# HexCer d41:2

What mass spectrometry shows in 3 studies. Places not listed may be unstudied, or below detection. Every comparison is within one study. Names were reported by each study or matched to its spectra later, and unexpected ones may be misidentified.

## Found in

- medulla (Mus musculus) — 2 studies
- midbrain (Mus musculus) — 2 studies
- pons (Mus musculus) — 2 studies
- thalamus (Mus musculus) — 2 studies
- brain (Mus musculus) — 1 study
- cerebral cortex (Mus musculus) — 1 study
- cerebellum (Mus musculus) — 1 study
- hippocampus (Mus musculus) — 1 study
- hypothalamus (Mus musculus) — 1 study
- olfactory bulb (Mus musculus) — 1 study
- basal ganglia (Mus musculus) — 1 study

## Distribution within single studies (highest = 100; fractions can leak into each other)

- Mus musculus: thalamus 100, medulla 92, pons 86, basal ganglia 71, down to olfactory bulb 23